Title: GLYMA_04G193500 – Glyceraldehyde-3-phosphate dehydrogenase in Glycine max

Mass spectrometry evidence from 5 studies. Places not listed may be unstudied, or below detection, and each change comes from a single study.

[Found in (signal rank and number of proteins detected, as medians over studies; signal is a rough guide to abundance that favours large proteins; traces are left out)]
- root	#9 of 5500 (1 study)
- leaf	#31 of 1800 (3 studies, 22 to 70)
- radicle	#45 of 3100 (1 study)
- leaf (Glycine max with Tetranychus urticae)	#140 of 840 (1 study)